== Serine (entries 1 to 274 of 824) ==

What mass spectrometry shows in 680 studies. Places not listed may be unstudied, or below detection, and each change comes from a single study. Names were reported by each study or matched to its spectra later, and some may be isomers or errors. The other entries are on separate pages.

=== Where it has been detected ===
  blood plasma (Homo sapiens)  68 studies
  liver (Mus musculus)  40 studies
  blood serum (Homo sapiens)  39 studies
  blood serum (Mus musculus)  36 studies
  blood plasma (Mus musculus)  27 studies
  heart (Mus musculus)  18 studies
  urine (Homo sapiens)  15 studies
  feces (Homo sapiens)  13 studies
  feces (Mus musculus)  12 studies
  cecal contents (Mus musculus)  12 studies
  kidney (Mus musculus)  11 studies
  skeletal muscle (Mus musculus)  10 studies
  cultured cells (Escherichia coli)  9 studies
  lung (Mus musculus)  9 studies
  brain (Mus musculus)  8 studies
  liver (Rattus norvegicus)  8 studies
  cerebrospinal fluid (Homo sapiens)  7 studies
  K562 cells (Homo sapiens)  7 studies
  gastrocnemius muscle (Mus musculus)  7 studies
  infected red blood cells (Plasmodium falciparum with Homo sapiens)  7 studies
  MDA-MB-231 cells (Homo sapiens)  6 studies
  red blood cells (Homo sapiens)  6 studies
  liver (Homo sapiens)  6 studies
  MCF-7 cells (Homo sapiens)  6 studies
  bone marrow-derived macrophages (Mus musculus)  6 studies
  hippocampus (Mus musculus)  6 studies
  blood plasma (Rattus norvegicus)  6 studies
  cultured cells (Saccharomyces cerevisiae)  6 studies
  feces (microbial community with Homo sapiens)  6 studies
  urine (Mus musculus)  5 studies
  cerebrospinal fluid (Mus musculus)  5 studies
  spleen (Mus musculus)  5 studies
  saliva (Homo sapiens)  4 studies
  left ventricle (Homo sapiens)  4 studies
  A549 cells (Homo sapiens)  4 studies
  retina (Mus musculus)  4 studies
  CD8+ T cells (Mus musculus)  4 studies
  quadriceps muscle (Mus musculus)  4 studies
  blood serum (Rattus norvegicus)  4 studies
  heart (Rattus norvegicus)  4 studies
  skeletal muscle (Bos taurus)  3 studies
  whole body (Drosophila melanogaster)  3 studies
  U2OS cells (Homo sapiens)  3 studies
  HEK293T cells (Homo sapiens)  3 studies
  HEK293 cells (Homo sapiens)  3 studies
  brown adipose tissue (Mus musculus)  3 studies
  colon (Mus musculus)  3 studies
  cecum (Mus musculus)  3 studies
  cortex (Mus musculus)  3 studies
  hippocampus (Rattus norvegicus)  3 studies
  cultured cells (Streptococcus mutans)  3 studies
  leaf (Zea mays)  3 studies
  feces (microbial community with Mus musculus)  3 studies
  seedling (Arabidopsis thaliana)  2 studies
  whole plant (Arabidopsis thaliana)  2 studies
  leaf (Arabidopsis thaliana)  2 studies
  root (Arabidopsis thaliana)  2 studies
  L1 larva (Caenorhabditis elegans)  2 studies
  duodenum (Canis lupus familiaris)  2 studies
  ileum (Canis lupus familiaris)  2 studies
  blood serum (Canis lupus familiaris)  2 studies
  larva (Danio rerio)  2 studies
  liver (Danio rerio)  2 studies
  head (Drosophila melanogaster)  2 studies
  cultured cells (Fusobacterium nucleatum)  2 studies
  breast cancer cell lines (Homo sapiens)  2 studies
  kidney cancer cell lines (Homo sapiens)  2 studies
  liver cancer cell lines (Homo sapiens)  2 studies
  prostate cancer cell lines (Homo sapiens)  2 studies
  pancreas (Homo sapiens)  2 studies
  MDA-MB-468 cells (Homo sapiens)  2 studies
  AML cell lines (Homo sapiens)  2 studies
  vitreous humor (Homo sapiens)  2 studies
  fibroblasts (Homo sapiens)  2 studies
  pluripotent stem cells (Homo sapiens)  2 studies
  induced neurons (Homo sapiens)  2 studies
  skeletal muscle (Homo sapiens)  2 studies
  breast milk (Homo sapiens)  2 studies
  PC-3 cells (Homo sapiens)  2 studies
  multiple myeloma cells (Homo sapiens)  2 studies
  platelets (Homo sapiens)  2 studies
  A375 cells (Homo sapiens)  2 studies
  right ventricle (Homo sapiens)  2 studies
  cerebellum (Homo sapiens)  2 studies
  SEM cells (Homo sapiens)  2 studies
  embryo (Hordeum vulgare)  2 studies
  leaf (Lactuca sativa)  2 studies
  cecal contents (Mesocricetus auratus)  2 studies
  tumor interstitial fluid (Mus musculus)  2 studies
  bone marrow (Mus musculus)  2 studies
  placenta (Mus musculus)  2 studies
  soleus muscle (Mus musculus)  2 studies
  blood (Mus musculus)  2 studies
  small intestine contents (Mus musculus)  2 studies
  cecal contents (Mus musculus with Clostridium sporogenes)  2 studies
  feces (Mus musculus with Clostridium sporogenes)  2 studies
  urine (Mus musculus with Clostridium sporogenes)  2 studies
  heart ventricle (Mus musculus)  2 studies
  CD4+ T cells (Mus musculus)  2 studies
  red blood cells (Mus musculus)  2 studies
  cerebral cortex (Mus musculus)  2 studies
  colon contents (Mus musculus)  2 studies
  frontal cortex (Mus musculus)  2 studies
  right ventricle (Rattus norvegicus)  2 studies
  lung (Rattus norvegicus)  2 studies
  cultured cells (Salmonella enterica)  2 studies
  cultured cells (Staphylococcus aureus)  2 studies
  sea ice (microbial community)  2 studies
  seawater (microbial community)  2 studies
  cultured cells (Acinetobacter johnsonii)  1 study
  cultured cells (Acinetobacter radioresistens)  1 study
  eggs (Aedes albopictus)  1 study
  edible part (Allium cepa)  1 study
  edible part (Allium sativum)  1 study
  bulb (Allium sativum)  1 study
  whole animal (Aphaenogaster picea)  1 study
  whole body (Apis mellifera)  1 study
  gut (Apis mellifera)  1 study
  brain (Apis mellifera)  1 study
  shoot (Arabidopsis thaliana)  1 study
  seedling shoots (Arabidopsis thaliana)  1 study
  inflorescence (Arabidopsis thaliana)  1 study
  cultured cells (Auxenochlorella protothecoides)  1 study
  merozoites (Babesia divergens)  1 study
  cultured cells (Bacillus subtilis)  1 study
  cultured cells (Beauveria bassiana)  1 study
  edible part (Beta vulgaris)  1 study
  blood serum (Bos indicus)  1 study
  blood serum (Bos taurus)  1 study
  blood plasma (Bos taurus)  1 study
  uterine fluid (Bos taurus)  1 study
  hypocotyl explant (Brassica napus)  1 study
  root (Brassica napus with Plasmodiophora brassicae)  1 study
  seedling (Brassica napus with Plasmodiophora brassicae)  1 study
  leaf (Brassica nigra)  1 study
  whole animal (Caenorhabditis elegans)  1 study
  cultured cells (Candida albicans)  1 study
  biceps femoris muscle (Canis lupus familiaris)  1 study
  long digital extensor muscle (Canis lupus familiaris)  1 study
  MDCK cells (Canis lupus familiaris)  1 study
  feces (Canis lupus familiaris)  1 study
  blood plasma (Capra hircus)  1 study
  milk (Capra hircus)  1 study
  edible part (Capsicum annuum)  1 study
  whole larvae (Centroptilum triangulifer)  1 study
  protonema (Ceratodon purpureus)  1 study
  cultured cells (Chlamydomonas reinhardtii)  1 study
  mother bulb (Corydalis yanhusuo)  1 study
  son bulb (Corydalis yanhusuo)  1 study
  embryo (Danio rerio)  1 study
  brain (Danio rerio)  1 study
  eye (Danio rerio)  1 study
  fin (Danio rerio)  1 study
  heart (Danio rerio)  1 study
  intestine (Danio rerio)  1 study
  muscle (Danio rerio)  1 study
  blood serum (Danio rerio)  1 study
  edible part (Daucus carota)  1 study
  larva (Drosophila melanogaster)  1 study
  whole body (Drosophila pseudoobscura)  1 study
  whole body (Drosophila sechellia)  1 study
  whole body (Drosophila simulans)  1 study
  larva (Duponchelia fovealis)  1 study
  larva (Duponchelia fovealis with Beauveria bassiana)  1 study
  cultured cells (Eggerthella lenta)  1 study
  fruit (Eriobotrya japonica)  1 study
  feces (Felis catus)  1 study
  edible part (Fragaria x ananassa)  1 study
  fruit (Fragaria x ananassa)  1 study
  cultured cells (Fragilariopsis cylindrus)  1 study
  leaf (Gastrolobium bilobum)  1 study
  latex (Hevea brasiliensis)  1 study
  autonomic ganglia cancer cell lines (Homo sapiens)  1 study
  biliary tract cancer cell lines (Homo sapiens)  1 study
  bone cancer cell lines (Homo sapiens)  1 study
  central nervous system cancer cell lines (Homo sapiens)  1 study
  endometrium cancer cell lines (Homo sapiens)  1 study
  haematopoietic and lymphoid cancer cell lines (Homo sapiens)  1 study
  large intestine cancer cell lines (Homo sapiens)  1 study
  lung cancer cell lines (Homo sapiens)  1 study
  esophagus cancer cell lines (Homo sapiens)  1 study
  ovary cancer cell lines (Homo sapiens)  1 study
  pancreas cancer cell lines (Homo sapiens)  1 study
  pleura cancer cell lines (Homo sapiens)  1 study
  salivary gland cancer cell lines (Homo sapiens)  1 study
  skin cancer cell lines (Homo sapiens)  1 study
  soft tissue cancer cell lines (Homo sapiens)  1 study
  stomach cancer cell lines (Homo sapiens)  1 study
  thyroid cancer cells (Homo sapiens)  1 study
  upper aerodigestive tract cancer cell lines (Homo sapiens)  1 study
  urinary tract cancer cells (Homo sapiens)  1 study
  infant stool (Homo sapiens)  1 study
  colon (Homo sapiens)  1 study
  SNU-668 cells (Homo sapiens)  1 study
  breast (Homo sapiens)  1 study
  scalp (Homo sapiens)  1 study
  armpit skin surface (Homo sapiens)  1 study
  keratinocytes (Homo sapiens)  1 study
  melanoma cells (Homo sapiens)  1 study
  sputum (Homo sapiens)  1 study
  prostate (Homo sapiens)  1 study
  bone marrow plasma (Homo sapiens)  1 study
  HT-29 cells (Homo sapiens)  1 study
  HepG2 cells (Homo sapiens)  1 study
  B-cell ALL cell lines (Homo sapiens)  1 study
  B-cell lymphoma cell lines (Homo sapiens)  1 study
  CML cell lines (Homo sapiens)  1 study
  Ewing sarcoma cell lines (Homo sapiens)  1 study
  T-cell ALL cell lines (Homo sapiens)  1 study
  T-cell lymphoma cell lines (Homo sapiens)  1 study
  bile duct cancer cell lines (Homo sapiens)  1 study
  chondrosarcoma cell lines (Homo sapiens)  1 study
  colorectal cancer cell lines (Homo sapiens)  1 study
  endometrial cancer cell lines (Homo sapiens)  1 study
  esophageal cancer cell lines (Homo sapiens)  1 study
  giant cell tumor cells (Homo sapiens)  1 study
  glioma cells (Homo sapiens)  1 study
  other leukemia cell lines (Homo sapiens)  1 study
  NSCLC cell lines (Homo sapiens)  1 study
  small cell lung cancer cells (Homo sapiens)  1 study
  Burkitt lymphoma cell lines (Homo sapiens)  1 study
  diffuse large B-cell lymphoma cell lines (Homo sapiens)  1 study
  Hodgkin lymphoma cell lines (Homo sapiens)  1 study
  medulloblastoma cell lines (Homo sapiens)  1 study
  melanoma cell lines (Homo sapiens)  1 study
  mesothelioma cell lines (Homo sapiens)  1 study
  neuroblastoma cell lines (Homo sapiens)  1 study
  osteosarcoma cell lines (Homo sapiens)  1 study
  ovarian cancer cell lines (Homo sapiens)  1 study
  pancreatic cancer cell lines (Homo sapiens)  1 study
  skin fibroblasts (Homo sapiens)  1 study
  cord blood plasma (Homo sapiens)  1 study
  foreskin (Homo sapiens)  1 study
  HTR-8/SVneo cells (Homo sapiens)  1 study
  blood serum (Homo sapiens with Plasmodium falciparum)  1 study
  OVCAR-8 cells (Homo sapiens)  1 study
  NCI/ADR-RES cells (Homo sapiens)  1 study
  jejunum lumen (Homo sapiens)  1 study
  8988T cells (Homo sapiens)  1 study
  melanoma xenograft tumor (Homo sapiens with Mus musculus)  1 study
  blood platelets (Homo sapiens)  1 study
  induced pluripotent stem cells (Homo sapiens)  1 study
  HT-1080 cells (Homo sapiens)  1 study
  HK-2 cells (Homo sapiens)  1 study
  786-O cells (Homo sapiens)  1 study
  786-M1A cells (Homo sapiens)  1 study
  786-M2A cells (Homo sapiens)  1 study
  HOG cells (Homo sapiens)  1 study
  brain organoids (Homo sapiens)  1 study
  monocyte-derived macrophages (Homo sapiens)  1 study
  monocyte-derived macrophages (Homo sapiens with Leishmania donovani)  1 study
  midbrain organoids (Homo sapiens)  1 study
  intestinal lumen (Homo sapiens)  1 study
  stool (Homo sapiens)  1 study
  neutrophils (Homo sapiens)  1 study
  thyroid (Homo sapiens)  1 study
  hPSC-derived Schwann cells (Homo sapiens)  1 study
  fallopian tube epithelial cells (Homo sapiens)  1 study
  ovarian cancer cells (Homo sapiens)  1 study
  BIN-67 cells (Homo sapiens)  1 study
  UOK262 cells (Homo sapiens)  1 study
  A549 cells (Homo sapiens with Rickettsia parkeri)  1 study
  kidney perfusate (Homo sapiens)  1 study
  amniotic fluid (Homo sapiens)  1 study
  inferior temporal gyrus (Homo sapiens)  1 study
  ICC21 cells (Homo sapiens)  1 study
  prostate tumor xenograft (Homo sapiens with Mus musculus)  1 study
  peripheral blood mononuclear cells (Homo sapiens)  1 study
  tumor-associated myeloid cells (Homo sapiens)  1 study
  colorectal cancer cells (Homo sapiens)  1 study
  esophagus (Homo sapiens)  1 study
  rectal tumor (Homo sapiens)  1 study
  KURAMOCHI cells (Homo sapiens)  1 study
  xenograft tumor (Homo sapiens with Mus musculus)  1 study